**LTV1 – Protein LTV1 homolog in Homo sapiens (entries 1 to 265 of 530)**

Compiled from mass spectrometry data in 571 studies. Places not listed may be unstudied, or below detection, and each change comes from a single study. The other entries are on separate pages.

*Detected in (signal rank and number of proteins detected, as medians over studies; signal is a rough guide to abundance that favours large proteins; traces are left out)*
lung microvascular endothelial cells [no. 660 of 4600 (1 study)]
iPSC-derived midbrain progenitor cells [no. 820 of 6700 (1 study)]
CHME3 cells [no. 690 of 3800 (1 study)]
hematopoietic stem cells [no. 940 of 3500 (1 study)]
VL-17A cells [no. 1300 of 6100 (1 study)]
Flp-In 293 cells [no. 1500 of 7700 (1 study)]
Flp-In T-REx 293 cells [no. 1600 of 8300 (1 study)]
1321N1 cells [no. 1800 of 11000 (1 study)]
T-REx-293 cells [no. 1500 of 7100 (2 studies, 1200 to 1900)]
HEK293 Flp-In cells [no. 1700 of 8400 (1 study)]
MelJuSo cells [no. 1500 of 6700 (1 study)]
HFFF-TERT fibroblasts (Homo sapiens with human cytomegalovirus) [no. 1600 of 7300 (1 study)]
K562 cells [no. 1500 of 6000 (22 studies, middle half 1000 to 1900)]
lymphoma cell lines [no. 1800 of 9100 (1 study)]
HEK293A cells [no. 1300 of 4400 (1 study)]
NCI-H1568 cells [no. 1700 of 7200 (1 study)]
BeWo b30 cells [no. 1300 of 4000 (1 study)]
HaCaT cells (Homo sapiens with Human alphaherpesvirus 1) [no. 1600 of 6600 (1 study)]
Mast97 cells [no. 1900 of 8700 (1 study)]
QBI-293 cells [no. 1700 of 7000 (1 study)]
HEK293T cells (Homo sapiens with Severe acute respiratory syndrome coronavirus 2) [no. 1500 of 5200 (1 study)]
colon cancer cells [no. 1700 of 6100 (1 study)]
U937 cells [no. 1600 of 5400 (6 studies, 630 to 2300)]
SK-BR-3 cells [no. 1600 of 5600 (3 studies, 1500 to 2900)]
HEK293 cells [no. 1700 of 6000 (44 studies, middle half 1400 to 2200)]
LNCaP AI cells [no. 1900 of 6700 (1 study)]
A549 cells (Homo sapiens with Simian adenovirus Y25 with Severe acute respiratory syndrome coronavirus 2) [no. 1800 of 6400 (1 study)]
renal proximal tubular epithelial cells (Homo sapiens with BK polyomavirus) [no. 2000 of 7500 (1 study)]
HUVEC-CS cells [no. 1800 of 5900 (1 study)]
renal proximal tubular epithelial cells [no. 2100 of 7500 (1 study)]
JHOC-5 cells [no. 2100 of 6900 (2 studies, 680 to 3400)]
AML cells [no. 1900 of 5700 (3 studies, 1800 to 3100)]
MAST109 cells [no. 2300 of 8700 (1 study)]
Expi293F cells [no. 1500 of 3400 (1 study)]
LP-1 cells [no. 2300 of 8100 (1 study)]
RCC4 cells [no. 2000 of 6300 (1 study)]
synovial fibroblasts [no. 1200 of 2200 (1 study)]
Ramos cells [no. 1900 of 5500 (4 studies, 1100 to 3200)]
SNU-423 cells [no. 2100 of 6600 (1 study)]
U1 cells (Homo sapiens with Human immunodeficiency virus 1) [no. 2100 of 6400 (1 study)]
SK-MEL-28 cells [no. 2700 of 11000 (1 study)]
stem cell-derived cerebral organoids [no. 2000 of 5600 (1 study)]
GAMG cells [no. 2200 of 7000 (2 studies)]
HEK293T cells [no. 1900 of 5500 (41 studies, middle half 1400 to 2200)]
Hs 578T cells [no. 2000 of 5500 (1 study)]
LM2 cells [no. 2300 of 7400 (1 study)]
UT-7 cells [no. 2100 of 5900 (1 study)]
MFM223 and MDA-MB-231 cells [no. 2200 of 6900 (1 study)]
imBMEP-A cells [no. 1600 of 3500 (1 study)]
OPM-2 cells [no. 2400 of 8100 (1 study)]
KCNR cells [no. 2500 of 8700 (1 study)]
H1299 cells [no. 2300 of 7300 (3 studies, 1800 to 2700)]
OCI cells [no. 1400 of 2600 (1 study)]
293T cells (Homo sapiens with Severe acute respiratory syndrome coronavirus 2) [no. 2400 of 7600 (1 study)]
HCT116 cells [no. 2100 of 5700 (28 studies, middle half 1800 to 2500)]
293T cells [no. 2400 of 7600 (1 study)]
EOL-1 cells [no. 2100 of 5900 (1 study)]
SUM159PT cells [no. 2100 of 5600 (5 studies, 1500 to 3100)]
A431/CCKBR cells [no. 1700 of 3500 (1 study)]
KMS-34 cells [no. 1900 of 4700 (1 study)]
LUHMES cells [no. 1900 of 4700 (2 studies, 1700 to 2200)]
GSC456 glioblastoma stem cells [no. 2400 of 7000 (1 study)]
Jurkat cells [no. 2300 of 6700 (12 studies, middle half 1800 to 2900)]
tumor [no. 2300 of 6200 (1 study)]
1BR3-hTERT cells [no. 2500 of 7400 (1 study)]
SH-SY5Y cells [no. 2500 of 7500 (11 studies, middle half 2100 to 3200)]
induced pluripotent stem cells [no. 2500 of 7700 (14 studies, middle half 2200 to 2800)]
SNU-C5 cells [no. 2600 of 8000 (1 study)]
blastocyst [no. 2200 of 5800 (1 study)]
SNU-C5 cells (Homo sapiens with Escherichia coli) [no. 2700 of 9100 (1 study)]
HAP1 cells [no. 2400 of 7100 (10 studies, middle half 2300 to 3300)]
umbilical vein endothelial cells [no. 2300 of 6500 (1 study)]
cholangiocytes [no. 2500 of 7500 (1 study)]
SW620 cells [no. 2400 of 6700 (4 studies, 1100 to 3900)]
AMO-1 cells [no. 1800 of 3900 (2 studies, 1500 to 2200)]
NALM-6 cells [no. 2700 of 8100 (1 study)]
THP-1 cells [no. 2300 of 5900 (12 studies, middle half 1800 to 2700)]
HCT-15 cells [no. 2300 of 5900 (2 studies, 990 to 3500)]
HT-29 cells [no. 2700 of 8300 (4 studies, 2300 to 3000)]
KG-1 cells [no. 2300 of 6000 (1 study)]
ES-2 cells [no. 2100 of 4800 (1 study)]
NCI-H292 cells [no. 2300 of 6000 (1 study)]
MEL202 R625G-DEG cells [no. 2700 of 7900 (1 study)]
KM12L4a cells [no. 2300 of 5600 (1 study)]
naive pluripotent stem cells [no. 2000 of 4300 (1 study)]
HaCaT cells [no. 2800 of 8400 (3 studies, 1500 to 3000)]
MM6 cells [no. 2400 of 5900 (1 study)]
neural progenitor cells [no. 2700 of 7500 (2 studies, 2500 to 2900)]
RC-K8 cells [no. 2700 of 7800 (1 study)]
mesenchymal stem cells [no. 2700 of 7500 (1 study)]
SNU-387 cells [no. 2500 of 6300 (2 studies, 1200 to 3700)]
Huh7 cells (Homo sapiens with Severe acute respiratory syndrome coronavirus 2) [no. 2700 of 7600 (1 study)]
OCI-AML3 cells [no. 2100 of 4300 (3 studies, 1900 to 2500)]
A375 cells [no. 2400 of 6000 (12 studies, middle half 2000 to 2900)]
Mono-Mac-6 cells [no. 2400 of 6000 (1 study)]
HL-60 cells [no. 2300 of 5500 (4 studies, 1400 to 3600)]
MV4-11 cells [no. 2600 of 6700 (5 studies, 2200 to 3500)]
HEL92.1.7 cells [no. 2400 of 5800 (1 study)]
SKM-1 cells [no. 2400 of 6000 (1 study)]
HD-MB03 cells [no. 2100 of 4300 (2 studies, 1600 to 2500)]
trophectoderm-like cells [no. 3000 of 8600 (1 study)]
cancer cell lines [no. 2600 of 6900 (2 studies, 2400 to 2900)]
TIG-3 cells [no. 2600 of 6700 (1 study)]
T cells [no. 2100 of 4400 (3 studies, 1900 to 3500)]
A2780 cells [no. 2800 of 7300 (3 studies, 1800 to 3400)]
HepG2 cells [no. 2800 of 7400 (14 studies, middle half 2600 to 3400)]
MD55A3 cells [no. 2800 of 7700 (1 study)]
MDA-MB-468 cells [no. 2700 of 6700 (3 studies, 2400 to 4400)]
U2OS cells [no. 2800 of 7400 (9 studies, middle half 2500 to 3100)]
UM-UC-3 cells [no. 2100 of 4100 (2 studies, 1700 to 2600)]
RKO cells [no. 2700 of 6500 (6 studies, 2000 to 3500)]
H9 embryonic stem cells [no. 2200 of 4600 (1 study)]
embryonic stem cells [no. 2800 of 7200 (5 studies, 2300 to 3200)]
dermal microvascular endothelial cells [no. 2700 of 6700 (2 studies, 2200 to 3300)]
Ishikawa cells [no. 2700 of 6800 (1 study)]
HK-2 cells (Homo sapiens with Severe acute respiratory syndrome coronavirus 2) [no. 2200 of 4300 (1 study)]
LM3 cells [no. 2400 of 5300 (1 study)]
MM.1S cells [no. 2600 of 5900 (7 studies, 2200 to 3700)]
fibroblasts (Homo sapiens with human cytomegalovirus) [no. 2700 of 6600 (1 study)]
SaOS-2 cells [no. 2500 of 5400 (2 studies, 2100 to 2800)]
SK-N-BE(2) cells (Homo sapiens with Human alphaherpesvirus 3) [no. 2500 of 5600 (1 study)]
OCI-AML5 cells [no. 2600 of 5900 (1 study)]
fibroblasts (Homo sapiens with Human betaherpesvirus 5) [no. 2800 of 6900 (1 study)]
Huh-7 Lunet cells [no. 1800 of 2700 (1 study)]
MOLM-13 cells [no. 3000 of 7600 (2 studies, 2700 to 3200)]
KBM-7 cells [no. 3000 of 7500 (1 study)]
MDA-MB-231 cells [no. 2700 of 6200 (17 studies, middle half 2200 to 3300)]
RPMI-8226 cells [no. 2700 of 6200 (2 studies, 2400 to 2900)]
Ewing sarcoma xenograft tumors (Homo sapiens with Mus musculus) [no. 2600 of 5600 (1 study)]
SIG-M5 cells [no. 2600 of 5800 (1 study)]
embryoid bodies [no. 2900 of 7200 (1 study)]
iPSC-derived astrocytes [no. 2900 of 6900 (2 studies, 1200 to 4500)]
SW480 cells [no. 3000 of 7900 (5 studies, 2300 to 3800)]
T-ALL cells [no. 3000 of 7500 (1 study)]
urothelial cells (Homo sapiens with BK polyomavirus) [no. 3000 of 7500 (1 study)]
PLB-985 cells [no. 2700 of 5900 (1 study)]
SU-DIPGXIII cells [no. 1800 of 2600 (1 study)]
HMy2.C1R cells [no. 3100 of 7700 (1 study)]
OCI-AML2 cells [no. 2500 of 5200 (2 studies, 2300 to 2700)]
OVCAR-8 cells [no. 2800 of 6600 (1 study)]
bone marrow mesenchymal stem cells [no. 2900 of 7100 (1 study)]
A549-ACE2 cells [no. 2600 of 5700 (2 studies, 1800 to 3500)]
CHLA-266 cells [no. 1800 of 2700 (1 study)]
PANC-1 cells [no. 3000 of 7200 (4 studies, 1900 to 3700)]
SD-1 cells [no. 2700 of 5700 (1 study)]
H460 cells [no. 2900 of 6500 (1 study)]
Huh7 xenograft tumor (Homo sapiens with Mus musculus) [no. 2400 of 4400 (1 study)]
2-cell embryo [no. 2800 of 6100 (1 study)]
LS1034 cells [no. 3200 of 7900 (1 study)]
PL-21 cells [no. 2700 of 5700 (1 study)]
BLM cells [no. 3200 of 7700 (1 study)]
T2 cells [no. 2500 of 4700 (1 study)]
Kasumi-1 cells [no. 2600 of 5200 (2 studies, 2300 to 2900)]
LS174T cells [no. 2500 of 4700 (2 studies, 2200 to 2700)]
DLD-1 cells [no. 2900 of 6600 (5 studies, 2000 to 3800)]
A375R cells [no. 2700 of 5600 (1 study)]
HEL cells [no. 2700 of 5500 (1 study)]
urothelial cells [no. 3100 of 7500 (1 study)]
NB4 cells [no. 2800 of 6000 (1 study)]
HCCLM3 cells [no. 2800 of 5800 (1 study)]
EA.hy926 cells [no. 3200 of 7900 (2 studies, 2800 to 3700)]
iPSC-derived macrophages [no. 3500 of 9100 (1 study)]
IMR-90 cells [no. 3200 of 7500 (1 study)]
AC16 cells [no. 3000 of 6500 (2 studies, 2800 to 3200)]
tumor pericytes [no. 2800 of 5600 (1 study)]
Huh7 cells [no. 3200 of 7500 (8 studies, middle half 3000 to 3900)]
MDA-MB-231-LM2 cells [no. 2800 of 5600 (1 study)]
MCF-7 cells [no. 3100 of 7200 (13 studies, middle half 3000 to 4100)]
OCI-Ly1 cells [no. 3300 of 7900 (1 study)]
prostate cancer cells [no. 3600 of 9600 (1 study)]
fibroblasts (Homo sapiens with Murine respirovirus) [no. 3200 of 7300 (1 study)]
skin fibroblasts [no. 2600 of 4700 (4 studies, 1300 to 4600)]
Huh7 cells (Homo sapiens with SARS coronavirus) [no. 3000 of 6500 (1 study)]
pluripotent stem cells [no. 2800 of 5600 (1 study)]
HFF-1 cells [no. 3200 of 7200 (2 studies, 2900 to 3500)]
neural stem cells [no. 3500 of 8400 (2 studies, 3200 to 3700)]
stem cell-derived islets [no. 2600 of 4700 (1 study)]
Hep3B2.1-7 cells [no. 3100 of 6600 (1 study)]
GP2d cells [no. 3000 of 6200 (1 study)]
AC16 cells (Homo sapiens with Severe acute respiratory syndrome coronavirus 2) [no. 2500 of 4400 (1 study)]
SCC61 cells [no. 2200 of 3300 (1 study)]
Huh7 cells (Homo sapiens with MERS coronavirus) [no. 3200 of 6900 (1 study)]
SK-MEL-2 cells [no. 3100 of 6600 (1 study)]
MUTZ-3 cells [no. 2500 of 4200 (1 study)]
NCI-H929 cells [no. 3600 of 8500 (1 study)]
A431 cells [no. 3400 of 8000 (2 studies, 3200 to 3700)]
BE(2)-C cells [no. 2900 of 5400 (2 studies, 1400 to 4300)]
fibroblasts [no. 3200 of 7000 (4 studies, 2300 to 3400)]
ML-2 cells [no. 3000 of 5800 (1 study)]
MIA PaCa-2 cells [no. 3100 of 6500 (6 studies, 2200 to 3500)]
KG-1a cells [no. 3000 of 6000 (1 study)]
LNCaP cells [no. 3100 of 6400 (4 studies, 2500 to 4300)]
HT-1080 cells [no. 2800 of 5000 (5 studies, 1900 to 3800)]
mammary epithelial and breast cancer cell lines [no. 2600 of 4300 (1 study)]
hTERT RPE-1 cells [no. 3500 of 7800 (2 studies, 3100 to 3800)]
BJ-5ta cells [no. 3200 of 6400 (1 study)]
A549-hACE2 cells (Homo sapiens with Severe acute respiratory syndrome coronavirus 2) [no. 3200 of 6700 (1 study)]
A549 cells [no. 3400 of 7300 (17 studies, middle half 2700 to 3600)]
MRC-5 cells [no. 2700 of 4700 (2 studies, 2000 to 3500)]
SKOV3-IP1 cells [no. 3200 of 6300 (1 study)]
RS4;11 cells [no. 3000 of 5800 (1 study)]
A-498 cells [no. 3400 of 7400 (1 study)]
THP-1 cells (Homo sapiens with Semliki Forest virus) [no. 2800 of 4900 (1 study)]
luminal progenitor cells [no. 3100 of 5800 (1 study)]
cancer-associated fibroblasts [no. 3200 of 6400 (1 study)]
22Rv1 cells [no. 3300 of 6700 (3 studies, 2500 to 4600)]
foreskin fibroblasts [no. 3400 of 7200 (1 study)]
leukemic stem/progenitor cells [no. 3600 of 7800 (1 study)]
NCI-H1975 cells [no. 3600 of 7900 (1 study)]
A549 cells (Homo sapiens with Influenza A virus) [no. 3800 of 8600 (3 studies, 3700 to 3900)]
SU.86.86 cells [no. 3600 of 7900 (1 study)]
PSN1 cells [no. 3900 of 8900 (1 study)]
KM12 cells [no. 3100 of 5500 (2 studies, 2900 to 3200)]
A549-hACE2 cells [no. 3400 of 6700 (1 study)]
cerebral organoids [no. 3600 of 7500 (3 studies, 2300 to 4900)]
DU145 cells [no. 3300 of 6200 (2 studies, 3000 to 3600)]
PC-3 cells [no. 3500 of 7200 (6 studies, 2200 to 4600)]
ChiPS4 cells [no. 2600 of 3900 (1 study)]
WM239A cells [no. 3500 of 7200 (1 study)]
dental pulp stem cells [no. 2700 of 4400 (1 study)]
143B cells [no. 2800 of 4500 (1 study)]
MEG-01 cells [no. 3600 of 7300 (2 studies, 3500 to 3700)]
THP-1 macrophages (Homo sapiens with Vaccinia virus) [no. 3600 of 7200 (1 study)]
EBC-1 cells [no. 3600 of 7100 (1 study)]
MOLT-4 cells [no. 3200 of 5600 (2 studies, 2600 to 3800)]
SET-2 cells [no. 3300 of 5900 (1 study)]
LS180 cells [no. 4500 of 11000 (1 study)]
SK-OV-3 cells [no. 3000 of 4900 (1 study)]
A673 cells [no. 3300 of 5900 (2 studies, 3000 to 3600)]
iPSC-derived neurons [no. 3400 of 6300 (2 studies, 1400 to 5500)]
SCC13 cells [no. 2800 of 4400 (1 study)]
MCF10A cells [no. 3700 of 7300 (4 studies, 3100 to 4300)]
osteoblasts [no. 3600 of 7100 (1 study)]
JeKo-1 cells [no. 3200 of 5500 (1 study)]
colon organoids [no. 3700 of 7500 (1 study)]
HUVEC [no. 4000 of 8500 (3 studies, 2600 to 4900)]
KM12C cells [no. 3600 of 6800 (1 study)]
SK-MEL-239 cells [no. 3000 of 4700 (1 study)]
SK-N-BE(2)-C cells [no. 3000 of 4700 (1 study)]
iPSC-derived cardiomyocyte differentiation culture [no. 2900 of 4400 (1 study)]
A1847 cells [no. 2900 of 4400 (1 study)]
NIH:OVCAR-3 cells [no. 3100 of 4900 (1 study)]
aortic smooth muscle cells [no. 3200 of 5300 (1 study)]
ovarian clear cell carcinoma cells [no. 3400 of 6100 (1 study)]
IGROV1 cells [no. 3200 of 5200 (1 study)]
giant cell tumor of bone cells [no. 3700 of 7000 (1 study)]
A549-ACE2 cells (Homo sapiens with Severe acute respiratory syndrome coronavirus 2) [no. 3300 of 5700 (3 studies, 1800 to 3800)]
MRC-5 cells (Homo sapiens with Simian adenovirus Y25 with Severe acute respiratory syndrome coronavirus 2) [no. 3400 of 5900 (1 study)]
LPS141 cells [no. 4000 of 8200 (1 study)]
Caco-2 cells (Homo sapiens with Severe acute respiratory syndrome coronavirus 2) [no. 3500 of 6300 (2 studies, 3400 to 3700)]
OVSAHO cells [no. 3100 of 5000 (1 study)]
Caco-2 cells [no. 3700 of 6800 (3 studies, 2700 to 4000)]
BT40 cells [no. 3000 of 4600 (1 study)]
VCaP cells [no. 3800 of 7100 (1 study)]
TEX cells [no. 3700 of 6800 (1 study)]
glioblastoma cells [no. 4200 of 8700 (2 studies, 3500 to 4800)]
SK-N-BE(2) cells [no. 3600 of 6600 (2 studies, 3600 to 3700)]
SK-MEL-147 cells [no. 4000 of 8000 (1 study)]
U-87 MG cells [no. 4000 of 7900 (2 studies, 3800 to 4300)]
melanoma cells [no. 3900 of 7400 (1 study)]
SCaBER cells [no. 3400 of 5400 (1 study)]
HPNE cells [no. 3200 of 4900 (1 study)]
cultured adipocytes [no. 3600 of 6000 (1 study)]
SW1463 cells [no. 4300 of 8600 (1 study)]
cultured cancer cells [no. 4300 of 8300 (1 study)]